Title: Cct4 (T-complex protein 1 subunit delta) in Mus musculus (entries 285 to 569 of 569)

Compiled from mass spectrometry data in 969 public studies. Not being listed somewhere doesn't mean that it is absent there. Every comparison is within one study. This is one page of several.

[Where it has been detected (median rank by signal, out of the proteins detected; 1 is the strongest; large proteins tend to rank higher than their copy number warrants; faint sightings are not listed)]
dentate gyrus granule cell layer	#560 of 3700 (1 study)
Paneth cells (Mus musculus with Salmonella enterica)	#620 of 4600 (1 study)
colon enterocytes	#360 of 1500 (1 study)
dentate gyrus	#580 of 3800 (2 studies, 290 to 860)
motor cortex	#420 of 2100 (1 study)
kidney abscess (Mus musculus with Staphylococcus aureus)	#430 of 2100 (1 study)
cortex	#480 of 2500 (5 studies, 390 to 680)
brain endothelial cells	#530 of 3100 (7 studies, 370 to 1000)
prostate	#530 of 3100 (2 studies, 500 to 560)
synovial fluid	#420 of 2000 (1 study)
small intestine epithelium	#630 of 4200 (2 studies, 570 to 690)
skin	#500 of 2600 (4 studies, 260 to 770)
J774A.1 cells (Mus musculus with Mycobacterium smegmatis)	#200 of 430 (1 study)
cornea	#310 of 1000 (2 studies, 270 to 350)
soleus muscle	#640 of 4200 (7 studies, 580 to 1600)
kidney tubules	#770 of 6100 (2 studies, 690 to 860)
medial forebrain bundle	#380 of 1500 (1 study)
astrocytes	#830 of 6800 (2 studies, 460 to 1200)
extensor digitorum longus muscle	#580 of 3400 (2 studies, 560 to 600)
triceps brachii muscle	#450 of 2000 (1 study)
cardiomyocytes	#430 of 1800 (3 studies, 420 to 760)
aortic root	#510 of 2400 (1 study)
rectus femoris muscle	#540 of 2700 (1 study)
intestine	#810 of 6000 (4 studies, 170 to 1300)
ileum (Mus musculus with Schistosoma mansoni)	#340 of 1100 (1 study)
circle of Willis	#660 of 4000 (1 study)
brown adipose tissue	#650 of 3800 (12 studies, middle half 510 to 680)
colonic mucus	#410 of 1500 (1 study)
cecal submucosal edema	#480 of 2100 (1 study)
ventral mesencephalon	#410 of 1500 (1 study)
gonadal adipose tissue	#860 of 6400 (1 study)
heart	#640 of 3400 (36 studies, middle half 500 to 940)
hepatocytes	#690 of 3900 (5 studies, 260 to 2000)
visceral adipose tissue	#880 of 6300 (2 studies, 500 to 1300)
subcutaneous adipose tissue	#880 of 6200 (2 studies, 580 to 1200)
subcutaneous white adipose tissue	#870 of 6100 (3 studies, 680 to 970)
quadriceps muscle	#620 of 3100 (3 studies, 500 to 940)
aorta	#590 of 2800 (6 studies, 400 to 670)
skeletal muscle	#650 of 3200 (16 studies, middle half 510 to 900)
left ventricle	#780 of 4700 (6 studies, 310 to 1100)
superior mesenteric artery	#570 of 2400 (1 study)
caudate putamen	#450 of 1500 (1 study)
kidney (Mus musculus with Mouse kidney parvovirus)	#540 of 2100 (1 study)
cortical GFP-negative cells	#740 of 3900 (2 studies, 690 to 800)
saliva	#640 of 2700 (1 study)
rod photoreceptors	#400 of 1100 (1 study)
heart infarct border zone	#660 of 2900 (1 study)
muscle-tendon junction	#750 of 3400 (1 study)
right ventricle	#900 of 4800 (4 studies, 360 to 1100)
cornea (Mus musculus with Homo sapiens)	#380 of 830 (1 study)
tear fluid	#480 of 1300 (2 studies, 390 to 560)
primary hepatocytes	#940 of 4900 (2 studies, 700 to 1200)
aortic arch	#600 of 1900 (2 studies, 360 to 840)
skeletal muscle fibers	#560 of 1700 (2 studies, 440 to 680)
dorsal root ganglion macrophages	#590 of 1900 (1 study)
small mesenteric artery	#470 of 1100 (1 study)
kidney cortex	#590 of 1700 (2 studies, 500 to 680)
gastrocnemius muscle	#790 of 3100 (6 studies, 640 to 940)
Purkinje cells	#760 of 2600 (1 study)
flexor digitorum brevis muscle	#610 of 1700 (1 study)
intestinal crypts	#940 of 3800 (2 studies, 750 to 1100)
midbrain	#1100 of 5100 (1 study)
blood plasma	#650 of 1700 (2 studies, 570 to 720)
lung endothelial cells	#480 of 900 (1 study)
cone photoreceptors	#540 of 1100 (1 study)
trachea	#590 of 1300 (1 study)
middle cerebral artery	#550 of 1100 (1 study)
intestinal crypt (Paneth cell-enriched)	#540 of 1000 (1 study)
tendon	#930 of 3000 (2 studies, 920 to 950)
intestinal villus	#560 of 1000 (1 study)
tibialis anterior muscle	#820 of 2000 (3 studies, 560 to 960)
cecal contents (microbial community with Mus musculus)	#800 of 1800 (1 study)
intestinal smooth muscle	#620 of 960 (1 study)
liver-recruited macrophages	#1500 of 4600 (1 study)
ear dermis	#1000 of 2000 (1 study)
back skin dermis	#1000 of 1900 (1 study)
cerebral microvessels	#1200 of 2300 (1 study)
ascites	#980 of 1500 (2 studies, 730 to 1200)
cerebrospinal fluid	#1400 of 2500 (2 studies, 1200 to 1500)
renal proximal tubule cells	#1300 of 2000 (1 study)
hippocampal graft (Homo sapiens with Mus musculus)	#4400 of 7600 (1 study)

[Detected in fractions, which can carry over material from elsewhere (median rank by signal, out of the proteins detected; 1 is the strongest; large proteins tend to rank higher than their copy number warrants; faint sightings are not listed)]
neocortex, 80S ribosomes	#31 of 2200 (1 study)
embryonic stem cells, cytosol	#41 of 3300 (1 study)
RAW264.7 osteoclast-like cells, extracellular vesicles	#25 of 610 (1 study)
embryonic fibroblasts, membranes	#67 of 3700 (1 study)
J774 macrophages, light membranes	#64 of 3100 (1 study)
SCLC cells, extracellular vesicles	#60 of 2300 (1 study)
embryonic stem cells, ribosome pellet	#36 of 730 (1 study)
MIN6 cells, extracellular vesicles	#45 of 1100 (1 study)
stem cells, chromatin	#110 of 4300 (1 study)
testis, 80S ribosomes	#65 of 1400 (1 study)
E0771 LM2 cells, plasma membrane	#100 of 3300 (1 study)
dermal microvascular endothelial cells, extracellular vesicles	#120 of 3300 (1 study)
embryonic fibroblasts, chromatin gradient fraction 4	#92 of 1900 (1 study)
frontal cortex, synaptosomes	#120 of 3000 (1 study)
cerebral cortex, synaptic fraction	#89 of 1700 (1 study)
C2C12 cells, cytoplasm	#180 of 6900 (1 study)
neocortex, polysomes	#110 of 2000 (1 study)
small intestinal epithelial cells, cytosol	#180 of 4900 (1 study)
cortical neurons, membranes	#110 of 1900 (1 study)
mesothelial cells, cytosol	#170 of 4200 (1 study)
Engelbreth-Holm-Swarm sarcoma, extracellular matrix	#110 of 1600 (1 study)
MH-S cells, extracellular vesicles	#170 of 4300 (1 study)
MC3T3-E1 cells, matrix vesicles	#110 of 1600 (1 study)
brain endothelial cells, extracellular vesicles	#190 of 4900 (1 study)
cytotoxic T cells, extracellular vesicles	#90 of 1100 (2 studies, 89 to 91)
epiblast stem cells, chromatin	#180 of 4000 (1 study)
hepatic stellate cells, cytosol	#160 of 3100 (1 study)
4T1 cells, extracellular vesicles	#97 of 1100 (1 study)
cancer-associated fibroblasts, culture medium	#180 of 3400 (1 study)
retina outer nuclear layer, outer nuclear layer	#170 of 3200 (1 study)
embryonic stem cells, nucleus	#200 of 4200 (3 studies, 91 to 580)
embryonic stem cells, ribosome-associated proteins	#84 of 730 (1 study)
cytotoxic T cells, culture medium	#100 of 1000 (1 study)
bone marrow, cytoplasm	#270 of 7300 (1 study)
hepatic stellate cells, membranes	#200 of 3900 (1 study)
retina photoreceptor segments, photoreceptor segments	#180 of 3000 (1 study)
heart left ventricle, soluble fraction	#210 of 3800 (1 study)
bone marrow c-Kit+ cells, culture medium	#120 of 1000 (1 study)
pancreas, soluble fraction	#230 of 4000 (1 study)
splenic dendritic cells, intracellular compartment	#140 of 1500 (1 study)
bronchoalveolar lavage fluid, extracellular vesicles	#69 of 330 (1 study)
intestinal organoids, mitochondria	#200 of 2700 (1 study)
cortical neuron soma, soma	#300 of 5800 (1 study)
primary myoblasts, cytoplasm	#240 of 3800 (1 study)
embryonic fibroblasts, chromatin gradient fraction 3	#120 of 990 (1 study)
Neuro-2a cells, soluble fraction	#140 of 1300 (1 study)
hippocampus, cytosol	#360 of 7800 (1 study)
iKras PDAC cells, OOPS organic phase	#210 of 2600 (1 study)
brain endothelial cells, culture medium	#190 of 2000 (1 study)
liver, extracellular vesicles	#150 of 1400 (1 study)
cortical cultures, culture medium (Mus musculus with Human alphaherpesvirus 1)	#210 of 2600 (1 study)
embryonic fibroblasts, cytoplasm	#190 of 2000 (1 study)
RAW264.7 cells, culture medium	#110 of 680 (1 study)
cortical cultures, culture medium	#210 of 2500 (1 study)
liver, extracellular matrix	#230 of 2800 (1 study)
liver, post-nuclear supernatant	#270 of 3800 (1 study)
cerebral cortex, cytosol	#410 of 8200 (1 study)
early differentiated embryonic stem cells, chromatin	#300 of 4200 (1 study)
T-cell blasts, T-cell immunological synaptosomes	#270 of 3300 (1 study)
gastrocnemius muscle, soluble fraction	#310 of 4300 (1 study)
macrophages, ribosomes	#180 of 1400 (1 study)
spleen, integral membranes	#220 of 2200 (1 study)
cerebral cortex, synaptosomes	#340 of 4800 (3 studies, 32 to 510)
cortical neuron neurites, neurites	#340 of 4500 (1 study)
TKE2 cells, extracellular vesicles	#180 of 1200 (1 study)
embryonic stem cells, nuclear extract	#300 of 3200 (2 studies, 79 to 530)
T-cell blasts, exosomes	#300 of 3100 (1 study)
cortical neurons, axons	#180 of 1100 (1 study)
lens, membranes	#98 of 330 (1 study)
small intestinal epithelial cells, membranes	#440 of 6400 (1 study)
retina, membranes	#280 of 2600 (2 studies, 280 to 300)
RAW264.7 cells, phagosomes	#300 of 2800 (1 study)
9091 pancreatic cancer cells, culture medium	#310 of 2700 (1 study)
lung, nuclear extract	#520 of 7400 (1 study)
mesothelial cells, membranes	#480 of 6000 (1 study)
astrocytes, culture medium	#360 of 3400 (1 study)
C2C12 myotubes, culture medium	#220 of 1200 (1 study)
bone marrow-derived macrophages, culture medium	#220 of 1200 (1 study)
embryonic fibroblasts, chromatin gradient fraction 2	#280 of 1900 (1 study)
spinal cord, insoluble fraction	#390 of 3800 (1 study)
8661 pancreatic cancer cells, culture medium	#330 of 2600 (1 study)
striatum, synaptosomes	#570 of 7800 (1 study)
leptotene/zygotene spermatocytes, chromatin	#260 of 1700 (1 study)
liver, cytoplasm	#540 of 6600 (1 study)
heart, membranes	#460 of 4900 (1 study)
T cells, extracellular vesicles	#170 of 620 (1 study)
pachytene/diplotene/diakinesis spermatocytes, chromatin	#310 of 2000 (1 study)
B16-F10 cells, protein aggregates	#260 of 1400 (1 study)
heart, decellularized extracellular matrix	#360 of 2600 (1 study)
brain, extracellular vesicles	#320 of 2100 (3 studies, 77 to 680)
brown adipocytes, mitochondria	#400 of 3200 (1 study)
embryonic fibroblasts, culture medium	#340 of 2300 (2 studies, 180 to 490)
4T1 cells, big extracellular vesicles	#180 of 620 (1 study)
inferior colliculus, synaptosome-enriched P2 fraction	#490 of 4700 (1 study)
liver, nuclear extract	#600 of 6500 (1 study)
brain microvessels, microvascular fragments	#710 of 9100 (1 study)
bone marrow neutrophils, neutrophil extracellular traps	#510 of 4600 (1 study)
bone marrow neutrophils, neutrophil extracellular traps (Mus musculus with SFTS virus)	#490 of 4200 (1 study)
cultured cancer cell lines, extracellular vesicles	#280 of 1400 (1 study)
brain, synaptosomes	#320 of 1800 (1 study)
urinary bladder, integral membranes	#330 of 1800 (1 study)
striatum synaptosomes, synaptosomes	#390 of 2500 (1 study)
bone marrow-derived macrophages, extracellular vesicles	#220 of 830 (1 study)
cerebral cortex, synaptoneurosomes	#570 of 5500 (2 studies, 560 to 590)
cerebellar neurons, axons	#270 of 1100 (1 study)
brain, membranes	#500 of 3900 (3 studies, 450 to 570)
hippocampus, synaptosomes	#510 of 3900 (6 studies, 380 to 1100)
embryonic stem cells, chromatin	#480 of 3500 (3 studies, 310 to 980)
hippocampus, FACS-sorted mossy fiber synaptosomes	#400 of 2400 (1 study)
brain, synaptic vesicles	#460 of 3100 (1 study)
tail tendon, soluble fraction	#420 of 2600 (1 study)
B16-F10 cells, extracellular vesicles	#320 of 1400 (2 studies, 280 to 360)
hepatocytes, culture medium	#310 of 1400 (1 study)
hippocampus, soluble fraction	#330 of 1500 (1 study)
embryonic stem cells, mitotic chromosomes	#480 of 3100 (1 study)
cerebellum, synaptic membranes	#480 of 3000 (1 study)
liver, membranes	#510 of 3500 (1 study)
skeletal muscle, cytosol	#340 of 1500 (1 study)
hippocampus, P2 membrane fraction	#480 of 2900 (1 study)
brain, synaptoneurosomes	#590 of 4300 (1 study)
MC38 cells, culture medium	#380 of 1800 (1 study)
pancreatic cancer cells, culture medium	#480 of 2800 (1 study)
splenic dendritic cells, plasma membrane	#350 of 1400 (1 study)
embryonic stem cells, acid-extracted histones	#330 of 1200 (1 study)
pancreas, extracellular matrix-enriched fraction	#340 of 1200 (1 study)
3T3-J2 fibroblasts, culture medium	#320 of 1100 (1 study)
reprogrammed hepatocytes, culture medium	#400 of 1700 (1 study)
bone marrow, membranes	#910 of 8500 (1 study)
lung, soluble fraction	#440 of 1900 (1 study)
lung, integral membranes	#470 of 2200 (1 study)
C2C12 cells, nucleus	#800 of 5800 (1 study)
synaptosomes	#600 of 3000 (1 study)
forebrain, integral membranes	#490 of 1900 (1 study)
skeletal muscle, soluble fraction	#620 of 3100 (1 study)
brown adipose tissue, mitochondria	#740 of 4300 (1 study)
lung, extracellular vesicles	#600 of 2600 (1 study)
GT1-7 cells, light organelle pellet	#690 of 3500 (1 study)
pluripotent stem cells, chromatin	#880 of 5600 (1 study)
kidney, nuclear extract	#1000 of 7200 (1 study)
brain, mitochondria	#630 of 2700 (2 studies, 620 to 640)
GT1-7 cells, mitochondria	#720 of 3400 (1 study)
gonadal white adipocytes, culture medium	#1100 of 6900 (1 study)
intestine, integral membranes	#570 of 1900 (1 study)
brain and spinal cord, myelin	#860 of 4400 (1 study)
iKras PDAC cells, RNA-bound proteins (OOPS interface)	#700 of 2600 (1 study)
induced regulatory T cells, cell surface	#660 of 2400 (1 study)
hippocampus, synaptic membranes	#850 of 2900 (1 study)
striatum, synaptic membranes	#870 of 3000 (1 study)
prefrontal cortex, synaptic membranes	#890 of 3100 (1 study)

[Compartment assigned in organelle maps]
cytosol	RAW264.7 cells
cytoplasm	liver

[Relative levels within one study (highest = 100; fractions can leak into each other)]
thymus 100, spleen 78, kidney 21, lung 18
BV-2 cells 100, cultured microglia 70, microglia 33
bone marrow 100, spleen 87, brain 72, small intestine 58, down to heart 29
retina 100, rod photoreceptors 45, cone photoreceptors 35
fractions of 4T1 cells: 2800 g pellet 100, small extracellular vesicles 76, large extracellular vesicles 70, blebbisomes 27, down to motile vesicles 3

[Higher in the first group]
primary B cells from mouse lymph nodes, activated in culture | LPS + IL-4 stimulation vs naive | 1.6x (n=3)
primary B cells from mouse lymph nodes | activated vs naive | 2.2x (n=3)
CD19+ B cells sorted from lymph nodes of adult C57BL/6 mice | LPS and IL-4 (24 h) vs naive | 1.8x (n=3)
B cells purified from lymph nodes of adult C57BL/6 mice | anti-IgM (40 h) vs naive | 2.4x (n=3)
B cells purified from lymph nodes of adult C57BL/6 mice | anti-IgM + anti-CD40 (40 h) vs naive | 2.5x (n=3)
B cells purified from lymph nodes of adult C57BL/6 mice | anti-IgM + anti-CD40 + IL-4 (40 h) vs naive | 2.3x (n=3)
B cells purified from lymph nodes of adult C57BL/6 mice | anti-IgM + IL-4 (40 h) vs naive | 1.7x (n=3)
membrane fraction of bone marrow cells from INR leukemic mice co-cultured with bone marrow endothelial cells | Compound 27 Elovl1 inhibitor (7 days) vs vehicle | 1.7x (n=3)
isolated colonic epithelial cells of mice | Citrobacter rodentium infection (14 days) vs uninfected, in epithelial Dhps-deleted mice | 1.7x (n=3)
mouse embryonic fibroblasts and early iPSC colonies during reprogramming with Yamanaka factors | day 3 vs day 0 of reprogramming, wild-type | 1.6x (n=3)
mouse embryonic fibroblasts and early iPSC colonies during reprogramming with Yamanaka factors | day 3 vs day 0 of reprogramming, CYLD-deficient | 1.6x (n=3)
hearts of 26-day-old Bud23 fl/fl mice | Bud23 knockout (Mck-Cre) vs Cre-negative littermate control | 1.7x (n=3)
extracellular vesicles from J774 mouse macrophage cultures | Coxiella burnetii infection vs uninfected | 2x
liver of LAP-tTA/tetO-MYC mice | MYC-driven hepatocellular carcinoma (MYC on) vs normal liver (MYC off) | 2.7x (n=9)
naive CD4+ T cells purified from spleens of mice | 24 h activation with anti-CD3/CD28 vs resting, young mice | 1.9x (n=3)
primary hepatocytes isolated from liver of adult male C57BL/6NTac mice and 2D-cultured vs liver of adult male C57BL/6NTac mice | 24 h 2D culture of primary hepatocytes vs whole liver | 3x (n=8)

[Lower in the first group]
brain of mice | aged vs postnatal day 25 | 2.9x (n=3)
brain of C57BL/6J mice | 4 weeks vs 1 week of age | 1.7x (n=9)
naive CD4 T cells sorted from lymph nodes of mice | Cct8 knockout vs wild type, resting | 2.6x (n=3)
naive CD4 T cells sorted from lymph nodes of mice | Cct8 knockout vs wild type, activated 24 h | 2.7x (n=3)
ribosome-associated proteins enriched by RAPIDASH from mouse E14 embryonic stem cells vs ribosome-containing sucrose cushion pellet from mouse E14 embryonic stem cells | RAPIDASH eluate vs sucrose cushion pellet | 1.3x (n=3)
neutrophils differentiated from mouse Hoxb8 cells for 4 days vs mouse Hoxb8 cell-derived progenitors, before differentiation | day 4 neutrophils vs day 0 progenitors, control cells | 1.8x (n=3)
inguinal white adipose tissue of adult male C57BL/6J mice | high-fat diet-induced obesity vs chow-fed control | 1.7x (n=5)
matrix vesicles isolated from extracellular matrix of MC3T3-E1 mouse osteoblast cultures | day 21 vs day 7 of osteogenic differentiation | 2.7x (n=3)
testis of 11-month-old male mice | human aromatase overexpression (AROM+) vs wild type | 1.7x (n=3)
testes of adult mice | Mov10l1 conditional knockout vs littermate control | 1.6x (n=5)

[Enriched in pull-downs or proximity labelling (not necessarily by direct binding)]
affinity pull-downs from cultured mouse cells | wild-type bait pull-down vs control pull-down | 3.8x (n=3)
affinity pull-downs from cultured mouse cells | TUBA4A pull-down vs GFP alone | 2700x (n=8)
anti-FLAG pull-downs from mouse embryonic fibroblasts | HDAC1-FLAG pull-down vs control pull-down | 69x (n=4)
streptavidin pull-downs of nuclear lysates from mouse embryonic stem cells expressing BASU-tagged constructs | CBX7 reader-BASU pull-down vs nuclear BASU alone | 2.2x (n=4)
streptavidin pull-downs of nuclear lysates from mouse embryonic stem cells expressing BASU-tagged constructs | CBX7-TAF3 dual reader-BASU pull-down vs nuclear BASU alone | 2.5x (n=4)
anti-GFP pull-downs from female 1.8XX mouse embryonic stem cells with homozygous Klhl13 deletion expressing GFP-tagged constructs | GFP-Klhl13 Kelch domain pull-down vs GFP alone | 55x (n=3)
anti-FLAG pull-downs from formaldehyde-crosslinked doxycycline-inducible Dppa3-FLAG mouse embryonic stem cells | DPPA3-FLAG anti-FLAG pull-down vs control IgG | 2.7x (n=3)
Cplx4 peptide affinity purifications from detergent extracts of adult mouse retina | wild-type Cplx4 peptide pull-down vs SNARE-binding-deficient mutant Cplx4 peptide pull-down | 3.3x (n=6, technical repeats)

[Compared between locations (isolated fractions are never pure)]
extracellular vesicles from mouse 4T1 breast cancer cells | MoVes vs small EVs | 20x lower (n=3)
extracellular vesicles from mouse 4T1 breast cancer cells | MoVes vs large EVs | 24x lower (n=3)
Mus musculus | brain capillary fraction vs whole brain lysate | 1.8x lower (n=4)
Mus musculus | isolated brain endothelial cells vs full brain tissue | 1.5x lower (n=4)
Mus musculus synaptic membranes | cerebellum vs hippocampus, males | 1.8x higher (n=4)
Mus musculus nuclear extract | kidney vs liver, ZT4 | 1.9x lower (n=3)
Mus musculus nuclear extract | kidney vs liver, ZT7 | 1.7x lower (n=3)
Mus musculus | liver vs kidney | 1.4x higher (n=4)
Mus musculus liver | pericentric heterochromatin vs whole nuclei, liver | 46x lower (n=3)
mouse neural stem cells | nucleus vs whole cell input | 1.9x higher (n=4)
mouse neural stem cells | nucleus vs cytosol | 1.9x higher (n=4)
Mus musculus | epithelial cell-enriched fraction vs whole jejunum tissue | 1.8x lower (n=9)

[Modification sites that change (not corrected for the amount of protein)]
S381 phosphorylation (P80315): ULK1/ULK2 double knockout mouse embryonic fibroblasts | HBSS starvation (1 h) vs fed DMEM, in ULK1-re-expressing cells | 1.8x higher (n=5)
Y24 phosphotyrosine (P80315): mouse NMuMG mammary epithelial cells stably expressing the indicated construct | Fgfr2 lacking exon 18 vs full-length Fgfr2 | 2.2x lower (n=3)